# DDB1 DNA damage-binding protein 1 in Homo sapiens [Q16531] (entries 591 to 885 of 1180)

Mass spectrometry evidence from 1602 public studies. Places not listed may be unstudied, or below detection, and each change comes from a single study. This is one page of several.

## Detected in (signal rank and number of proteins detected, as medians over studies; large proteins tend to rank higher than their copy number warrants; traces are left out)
- vertebra — #830 of 5700 (1 study)
- colorectal tumor — #700 of 4000 (5 studies, 610 to 1300)
- B cells — #600 of 2900 (3 studies, 370 to 1200)
- perirhinal cortex — #780 of 4900 (1 study)
- adrenal gland — #880 of 6300 (3 studies, 810 to 1000)
- placenta — #440 of 1600 (3 studies, 340 to 540)
- C-33 A cells — #410 of 1400 (1 study)
- skull — #730 of 4200 (2 studies, 680 to 780)
- heart left ventricle — #730 of 4300 (4 studies, 520 to 1100)
- olfactory neuroepithelial cells — #610 of 2900 (1 study)
- metastatic pancreatic ductal adenocarcinoma tumor — #940 of 7000 (1 study)
- induced hepatocytes — #870 of 5900 (1 study)
- ACH-3P cells — #580 of 2600 (1 study)
- exocrine pancreas — #860 of 5800 (2 studies, 660 to 1100)
- bronchial epithelial cells (Homo sapiens with Severe acute respiratory syndrome-related coronavirus) — #840 of 5400 (1 study)
- 3D bone model — #660 of 3300 (1 study)
- sweat — #340 of 920 (2 studies, 330 to 360)
- epidermis of skin equivalent — #690 of 3700 (1 study)
- Huh-7 Lunet cells — #590 of 2700 (1 study)
- brain organoids (Homo sapiens with Oropouche virus) — #830 of 5200 (1 study)
- lung microvascular endothelial cells — #780 of 4600 (1 study)
- olfactory mucosa — #660 of 3300 (1 study)
- OVCAR-8 cells — #900 of 6000 (3 studies, 130 to 1200)
- cytotrophoblast progenitor cells — #620 of 2900 (1 study)
- colon goblet cells — #950 of 6800 (1 study)
- meibomian gland carcinoma cells — #710 of 3800 (1 study)
- umbilical vein endothelial cells — #750 of 4100 (6 studies, 270 to 1000)
- H1299 cells — #1000 of 7300 (3 studies, 920 to 1100)
- HEL cells — #870 of 5500 (1 study)
- SiHa cells — #440 of 1400 (1 study)
- liver endothelial cells — #1100 of 8400 (1 study)
- BE(2)-C cells — #870 of 5400 (2 studies, 780 to 970)
- colon — #780 of 4300 (9 studies, middle half 540 to 1200)
- iPSC-derived macrophages — #800 of 4500 (4 studies, 300 to 1300)
- interventricular septum — #880 of 5400 (1 study)
- skin — #590 of 2400 (12 studies, middle half 320 to 660)
- RPMI-8226 cells — #830 of 4900 (3 studies, 500 to 1000)
- epithelium overlying fibroblastic foci — #600 of 2500 (1 study)
- UMRC-2 cells — #590 of 2400 (1 study)
- pelvis bone marrow — #890 of 5500 (1 study)
- thyroid gland — #760 of 4000 (3 studies, 410 to 770)
- low-grade serous ovarian carcinoma cell lines — #890 of 5500 (1 study)
- 143B cells — #810 of 4500 (1 study)
- trophectoderm stem cells — #660 of 3000 (1 study)
- CD8+ T cells — #590 of 2400 (4 studies, 510 to 880)
- EGI-1 cells — #930 of 5800 (1 study)
- SCC-25 cells — #700 of 3300 (1 study)
- ileum — #730 of 3500 (1 study)
- tear fluid and conjunctival cells — #410 of 1100 (1 study)
- Huh7 xenograft tumor (Homo sapiens with Mus musculus) — #830 of 4400 (1 study)
- lung — #710 of 3200 (10 studies, middle half 640 to 940)
- exocrine pancreas parenchyma — #620 of 2500 (1 study)
- sperm — #720 of 3300 (8 studies, middle half 470 to 880)
- skeletal muscle fibers — #580 of 2200 (7 studies, 430 to 690)
- bronchial epithelial cells (Homo sapiens with Severe acute respiratory syndrome coronavirus 2) — #920 of 5400 (1 study)
- olfactory bulb — #700 of 3000 (2 studies, 570 to 820)
- testicular peritubular cells — #640 of 2600 (2 studies, 630 to 650)
- articular chondrocytes — #1100 of 7200 (1 study)
- cartilage chondrocytes — #700 of 3100 (1 study)
- H460 cells — #880 of 4800 (2 studies, 440 to 1300)
- bone marrow mesenchymal stromal cells — #890 of 4800 (2 studies, 860 to 920)
- skeletal muscle — #590 of 2100 (17 studies, middle half 400 to 650)
- JSQ-3 cells — #730 of 3300 (1 study)
- HSC-6 cells — #730 of 3200 (1 study)
- placental villi (Homo sapiens with Zika virus) — #730 of 3200 (1 study)
- prostate — #650 of 2500 (3 studies, 580 to 860)
- vertebra bone marrow — #950 of 5400 (1 study)
- blood platelets — #660 of 2600 (4 studies, 330 to 1700)
- WI-38 cells — #650 of 2500 (1 study)
- muscle-tendon tissue — #710 of 3000 (1 study)
- BJ fibroblasts — #650 of 2500 (1 study)
- liver microtissues — #470 of 1300 (1 study)
- SQ20B cells — #740 of 3200 (1 study)
- blood outgrowth endothelial cells — #1200 of 8300 (1 study)
- heart — #770 of 3500 (4 studies, 660 to 1000)
- dorsolateral prefrontal cortex — #700 of 2800 (1 study)
- frontal lobe — #720 of 3000 (1 study)
- kidney tubules — #930 of 5000 (1 study)
- temporal artery — #850 of 4200 (1 study)
- 786-O cells — #570 of 1900 (2 studies, 460 to 690)
- cortical neurons — #610 of 2200 (1 study)
- air-liquid interface bronchial epithelial cultures (Homo sapiens with Rhinovirus C) — #580 of 1900 (1 study)
- blood neutrophils — #830 of 3900 (8 studies, middle half 590 to 1400)
- platelets — #740 of 3100 (7 studies, 420 to 1100)
- colorectal adenoma — #960 of 5200 (2 studies, 840 to 1100)
- skull bone marrow — #880 of 4300 (1 study)
- THP-1 cells (Homo sapiens with Mycobacterium marinum) — #740 of 3100 (1 study)
- anterior lens capsule — #1000 of 5500 (1 study)
- kidney organoids — #840 of 3800 (2 studies, 710 to 960)
- bronchial epithelial cells — #820 of 3700 (3 studies, 640 to 1200)
- esophagus — #710 of 2800 (6 studies, 270 to 1400)
- HFE cells — #560 of 1700 (1 study)
- breast — #700 of 2600 (5 studies, 400 to 840)
- brain — #910 of 4500 (4 studies, 520 to 1300)
- SK-HEP-1 cells — #820 of 3600 (1 study)
- lens — #410 of 880 (2 studies, 360 to 450)
- cerebellar cortex — #530 of 1500 (1 study)
- SNU-475 cells — #440 of 1000 (1 study)
- visceral adipose tissue — #660 of 2300 (3 studies, 430 to 1100)
- SK-N-BE(2)-C cells — #950 of 4700 (1 study)
- BeWo b30 cells — #880 of 4000 (1 study)
- frontal cortex — #830 of 3500 (6 studies, 370 to 1100)
- AC16 cells (Homo sapiens with Severe acute respiratory syndrome coronavirus 2) — #920 of 4400 (1 study)
- medulla oblongata — #760 of 2900 (1 study)
- H1688 cells — #660 of 2200 (1 study)
- left ventricle myocardium — #740 of 2700 (2 studies, 600 to 880)
- bronchoalveolar lavage fluid — #630 of 2000 (3 studies, 370 to 2700)
- liver metastasis — #1200 of 7000 (1 study)
- AML blasts — #1100 of 5800 (2 studies, 370 to 1800)
- monocyte-derived dendritic cells — #660 of 2100 (1 study)
- A549-ACE2 cells (Homo sapiens with Severe acute respiratory syndrome-related coronavirus) — #1100 of 5700 (1 study)
- OSU-CLL cells — #420 of 840 (1 study)
- vertebral bone marrow — #400 of 760 (1 study)
- coronary artery smooth muscle cells — #860 of 3600 (2 studies, 850 to 870)
- endometrial stromal cells — #510 of 1300 (1 study)
- iPSC-derived midbrain dopaminergic neurons — #1200 of 6800 (2 studies, 890 to 1500)
- BT40 cells — #1000 of 4600 (1 study)
- hippocampus — #950 of 4200 (3 studies, 590 to 1500)
- skin dermal-epidermal junction — #450 of 920 (1 study)
- intestinal organoid monolayers (Homo sapiens with microbial community) — #1200 of 6300 (1 study)
- ovary — #890 of 3600 (2 studies, 700 to 1100)
- intrahepatic cholangiocarcinoma cell lines — #760 of 2700 (1 study)
- placental villi — #840 of 3200 (1 study)
- iPSC-derived midbrain progenitor cells — #1200 of 6700 (1 study)
- SK-N-SH cells (Homo sapiens with Severe acute respiratory syndrome coronavirus 2) — #1000 of 4600 (1 study)
- C1R cells — #710 of 2200 (1 study)
- SU-DIPGXIII cells — #770 of 2600 (1 study)
- myocardium — #800 of 2800 (1 study)
- intermediate monocytes — #970 of 4100 (1 study)
- microglia — #1300 of 7200 (1 study)
- monocyte-derived mature dendritic cells (Homo sapiens with Human alphaherpesvirus 2) — #940 of 3900 (1 study)
- brainstem — #960 of 4000 (1 study)
- epidermal keratinocytes — #830 of 2900 (3 studies, 440 to 1100)
- WM-266-4 cells — #760 of 2500 (1 study)
- cardiac organoids — #1100 of 5200 (2 studies, 940 to 1300)
- teratoma — #890 of 3400 (1 study)
- parietal cortex — #930 of 3700 (1 study)
- temporal cortex — #1100 of 4800 (2 studies, 750 to 1400)
- primary hepatocytes — #1100 of 5400 (2 studies, 1000 to 1200)
- uterine fluid — #760 of 2400 (1 study)
- subcutaneous adipose tissue — #870 of 3100 (4 studies, 420 to 1400)
- fibroblastic foci — #700 of 2000 (2 studies, 540 to 860)
- ascending colon — #750 of 2300 (1 study)
- HMEC-1 cells — #920 of 3300 (1 study)
- glomerulus — #690 of 1800 (4 studies, 180 to 1100)
- cardiac fibroblasts — #910 of 3200 (2 studies, 450 to 1400)
- LN-18 cells — #770 of 2300 (1 study)
- NBL-S cells — #1000 of 3900 (1 study)
- kidney — #900 of 3100 (8 studies, middle half 590 to 1200)
- MD55A3 cells — #1400 of 7700 (1 study)
- cardiac microtissue — #940 of 3300 (1 study)
- meninges — #860 of 2800 (2 studies, 690 to 1000)
- HFF cells infected with parasites (Toxoplasma gondii with Homo sapiens) — #1000 of 4000 (1 study)
- pancreatic tumor stroma — #720 of 1900 (1 study)
- BEAS-2B cells — #820 of 2500 (3 studies, 520 to 1400)
- cholangiocytes — #1400 of 7500 (1 study)
- QH cells — #980 of 3500 (1 study)
- amygdala — #680 of 1700 (1 study)
- HFF-1 cells (Homo sapiens with Monkeypox virus) — #910 of 3000 (1 study)
- monocytes — #900 of 2900 (4 studies, 690 to 1200)
- neutrophils — #930 of 3100 (4 studies, 330 to 2000)
- dorsal subventricular zone — #470 of 770 (1 study)
- occipital artery — #1100 of 4200 (1 study)
- jejunal mucosa — #1400 of 6400 (1 study)
- oral squamous cell carcinoma — #1200 of 4600 (1 study)
- tumor interstitial fluid — #810 of 2200 (1 study)
- Huh7 cells (Homo sapiens with Dengue virus) — #730 of 1800 (1 study)
- tumor-associated macrophages — #1200 of 4700 (2 studies, 980 to 1400)
- bone marrow — #1100 of 3800 (2 studies, 520 to 1600)
- ABC-1 cells — #990 of 3300 (1 study)
- HK-2 cells — #1200 of 4600 (2 studies, 740 to 1600)
- high-grade glioma — #1000 of 3500 (2 studies, 800 to 1200)
- AMO-1 cells — #1100 of 3900 (2 studies, 870 to 1400)
- SCC61 cells — #1000 of 3300 (1 study)
- monocyte-derived mature dendritic cells (Homo sapiens with Human alphaherpesvirus 1) — #1100 of 3900 (1 study)
- nasal secretions — #670 of 1400 (1 study)
- bone marrow mesenchymal progenitor cells — #1100 of 3500 (1 study)
- KGN cells — #1100 of 4100 (3 studies, 410 to 1300)
- embryo — #620 of 1200 (1 study)
- iPSC-derived skeletal muscle cells — #620 of 1200 (1 study)
- sonicate fluid — #780 of 1900 (2 studies, 560 to 1000)
- keratinocytes — #1200 of 4100 (6 studies, 250 to 1200)
- HEK293T cells (Homo sapiens with Human immunodeficiency virus 1) — #540 of 880 (1 study)
- skin organoid epidermis — #1500 of 7100 (1 study)
- monocyte-derived mature dendritic cells — #1100 of 3900 (1 study)
- synovial fibroblasts — #1200 of 4100 (2 studies, 830 to 1500)
- head and neck squamous cell carcinoma tumor — #1800 of 9200 (1 study)
- gastric tumor tissue immune cells — #750 of 1600 (1 study)
- H1944 cells — #950 of 2700 (1 study)
- HepaRG cells — #870 of 2200 (3 studies, 520 to 1100)
- right ventricle myocardium — #960 of 2600 (1 study)
- glomeruli — #1200 of 4000 (2 studies, 1100 to 1300)
- NLF cells — #1100 of 3600 (1 study)
- tear fluid — #1000 of 3000 (5 studies, 330 to 1200)
- HGEK-16 gingival keratinocytes (Homo sapiens with Aggregatibacter aphrophilus with Aggregatibacter actinomycetemcomitans) — #1100 of 3300 (1 study)
- urinary bladder — #1300 of 4600 (1 study)
- blood — #890 of 2200 (2 studies, 390 to 1400)
- anus — #960 of 2600 (1 study)
- glioblastoma tumor — #1100 of 3100 (1 study)
- gingival crevicular fluid — #570 of 880 (1 study)
- VL-17A cells — #1500 of 6100 (1 study)
- femoral artery — #1200 of 3600 (1 study)
- HEK293T cells (Homo sapiens with Human immunodeficiency virus 2) — #570 of 890 (1 study)
- pancreatic ductal adenocarcinoma cells — #730 of 1400 (1 study)
- monocyte-derived macrophages — #1200 of 3900 (10 studies, middle half 1000 to 1300)
- right atrial appendage — #1200 of 3900 (1 study)
- sputum — #980 of 2600 (1 study)
- C3A cells — #1100 of 3400 (1 study)
- HMy2.C1R cells — #1700 of 7700 (1 study)
- adipose-derived stem cells — #1100 of 3100 (1 study)
- drain fluid — #750 of 1500 (1 study)
- Huh7 cells (Homo sapiens with Poliovirus) — #820 of 1800 (1 study)
- lateral ganglionic eminence — #540 of 770 (1 study)
- CuFi-5 cells — #1200 of 3700 (1 study)
- blastocyst — #1500 of 5800 (1 study)
- occipital cortex — #1200 of 3800 (1 study)
- colon submucosa/wall — #1100 of 3000 (1 study)
- gastric tumor tissue — #760 of 1500 (1 study)
- intestine — #1000 of 2600 (1 study)
- Huh7 cells (Homo sapiens with Zika virus) — #840 of 1800 (1 study)
- iPSC-derived neural stem cells — #770 of 1500 (1 study)
- breast lobules — #600 of 900 (1 study)
- MCF7-TR cells — #720 of 1300 (1 study)
- myotubes — #1000 of 2500 (3 studies, 400 to 1100)
- distal colon — #800 of 1600 (1 study)
- menstrual blood-derived mesenchymal stem cells — #730 of 1300 (1 study)
- iPSC-derived neural stem cells (Homo sapiens with Zika virus) — #790 of 1500 (1 study)
- iPSC-derived neural stem cells (Homo sapiens with Dengue virus) — #790 of 1500 (1 study)
- HGEK-16 gingival keratinocytes (Homo sapiens with Aggregatibacter aphrophilus) — #1200 of 3300 (1 study)
- mature monocyte-derived dendritic cells — #1300 of 3800 (1 study)
- alveoli — #770 of 1400 (1 study)
- mature monocyte-derived dendritic cells (Homo sapiens with human herpesvirus 1) — #1300 of 3800 (1 study)
- jejunal enterocytes — #1600 of 6200 (1 study)
- proximal colon — #820 of 1600 (1 study)
- aortic smooth muscle cells — #1500 of 5300 (1 study)
- hTERT-BJ-5ta fibroblasts — #1000 of 2300 (1 study)
- HK-2 cells (Homo sapiens with Severe acute respiratory syndrome coronavirus 2) — #1400 of 4300 (1 study)
- aortic valve — #1300 of 3800 (1 study)
- Purkinje cells — #1200 of 3400 (1 study)
- differentiated SH-SY5Y cells — #780 of 1300 (1 study)
- thrombus — #900 of 1800 (2 studies, 280 to 1500)
- diffuse intrinsic pontine glioma cells — #1100 of 2600 (1 study)
- endometrial organoids — #700 of 1100 (1 study)
- tonsil — #1300 of 3600 (2 studies, 1000 to 1600)
- bile — #980 of 2000 (2 studies, 890 to 1100)
- middle temporal gyrus — #1200 of 3200 (1 study)
- carotid atherosclerotic plaque — #1200 of 3000 (2 studies, 1000 to 1400)
- temporal lobe — #1300 of 3800 (1 study)
- sensorimotor cortex — #1200 of 3200 (1 study)
- hepatocyte spheroids — #1200 of 3200 (3 studies, 870 to 1300)
- HGEK-16 gingival keratinocytes (Homo sapiens with Aggregatibacter actinomycetemcomitans) — #1300 of 3300 (1 study)
- PANC-1 and stellate cell co-culture — #1000 of 2200 (1 study)
- H1975 cells — #1200 of 3000 (1 study)
- HGEK-16 gingival keratinocytes — #1200 of 3100 (1 study)
- terminal ileum — #860 of 1500 (1 study)
- ocular surface — #890 of 1600 (1 study)
- dermal interstitial fluid — #800 of 1300 (1 study)
- mature monocyte-derived dendritic cells (Homo sapiens with human herpesvirus 2) — #1400 of 3800 (1 study)
- maternal-fetal contact region — #790 of 1200 (1 study)
- Hs68 cells — #780 of 1200 (1 study)
- type 2 skeletal muscle fibers — #1000 of 1900 (1 study)
- rectal cancer — #1400 of 4000 (1 study)
- type 1 skeletal muscle fibers — #1000 of 1900 (1 study)
- appendix — #1000 of 2000 (1 study)
- oral squamous cell carcinoma tissue — #960 of 1700 (1 study)
- gingiva — #890 of 1400 (1 study)
- infected red blood cells (Plasmodium falciparum with Homo sapiens) — #1000 of 1900 (1 study)
- gastric tumor stroma — #930 of 1500 (1 study)
- carotid artery — #1100 of 2200 (1 study)
- OE19 cells — #1400 of 3200 (1 study)
- esophageal epithelium — #1200 of 2500 (1 study)
- mature scar — #910 of 1400 (1 study)
- HEK293T cells (Homo sapiens with Severe acute respiratory syndrome coronavirus 2) — #1800 of 5200 (1 study)
- prostate tumor orthograft (Homo sapiens with Mus musculus) — #1300 of 2700 (1 study)
- lung alveoli — #1000 of 1700 (1 study)
- cultured adipocytes — #1900 of 6000 (1 study)
- trigeminal ganglion — #1200 of 2300 (1 study)
- surgical drain fluid — #1000 of 1700 (1 study)
- stratum corneum — #1500 of 3500 (1 study)
- cerebrospinal fluid — #960 of 1400 (2 studies, 830 to 1100)
- gingival crevicular fluid (Homo sapiens with microbial community) — #1300 of 2500 (1 study)
- intracellular in epithelial cells (Pseudomonas aeruginosa with Homo sapiens) — #1700 of 4200 (1 study)
- amnion — #1200 of 2100 (1 study)
- motor cortex — #1400 of 3000 (1 study)
- circulating osteoprogenitor cells — #1400 of 2900 (1 study)
- urine — #1300 of 2300 (1 study)
- alveolar type 2 epithelial cells — #1400 of 2600 (1 study)
- bile duct — #1900 of 4600 (1 study)
- amniotic fluid cells — #1500 of 2700 (1 study)
- HCT-15 cells — #2300 of 5900 (2 studies, 570 to 3900)
- mitral valve — #1600 of 3000 (1 study)
- spleen — #1800 of 3200 (1 study)
- mammary xenograft tumor (Homo sapiens with Mus musculus) — #3100 of 8100 (1 study)

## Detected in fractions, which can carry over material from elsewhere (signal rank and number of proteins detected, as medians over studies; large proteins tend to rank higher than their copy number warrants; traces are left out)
- HEK293 cells, exported nanoparticle-condensate complexes — #2 of 2500 (1 study)
- pancreatic cancer cell lines, culture medium — #49 of 4100 (1 study)